TG 20:4_30:1

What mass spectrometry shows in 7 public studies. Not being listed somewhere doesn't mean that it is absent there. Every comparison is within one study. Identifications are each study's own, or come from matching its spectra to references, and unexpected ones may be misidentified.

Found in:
* blood plasma (Homo sapiens) | 3 studies
* umbilical cord blood plasma (Homo sapiens) | 1 study
* liver (Mus musculus) | 1 study
* white adipose tissue (Myotis lucifugus) | 1 study

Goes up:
* bone marrow-derived macrophages from male C57BL/6J mice | TLR4 ligand (48 h) vs no ligand, both preloaded with acetylated LDL | quantified only in TLR4 + AcLDL (n=4)
* bone marrow-derived macrophages from male C57BL/6J mice | TLR7 ligand (48 h) vs no ligand, both preloaded with acetylated LDL | quantified only in TLR7 + AcLDL (n=4)

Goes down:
* liver of adult male mice | chronic 10% CCl4 vs olive oil control | 2.9× (n=6)
* liver of adult male mice | acute 5% CCl4 vs olive oil control | 2.2× (n=6)